TGGT1_224460 – Putative aminopeptidase n, Toxoplasma gondii

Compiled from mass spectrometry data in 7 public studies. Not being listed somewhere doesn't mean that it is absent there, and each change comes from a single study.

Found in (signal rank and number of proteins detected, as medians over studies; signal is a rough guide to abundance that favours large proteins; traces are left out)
tachyzoites	rank 700 of 4800 (2 studies, 520 to 890)
cultured cells	rank 930 of 2600 (1 study)

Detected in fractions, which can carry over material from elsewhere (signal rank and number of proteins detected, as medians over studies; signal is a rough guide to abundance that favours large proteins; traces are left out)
tachyzoites, secreted proteins	rank 28 of 610 (1 study)
tachyzoites, vesicle-depleted supernatant	rank 50 of 510 (1 study)
tachyzoites, cytoskeleton	rank 270 of 980 (1 study)

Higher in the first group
Toxoplasma gondii infection vs uninfected — cultured human cells — quantified only in infected (n=6)

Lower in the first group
1% oxygen vs 21% oxygen, in parasites with wild-type TgPRO — Toxoplasma gondii tachyzoites (RH dKU80 background) complemented with TgPRO, grown in human fibroblasts and isolated — 1.4× (n=3)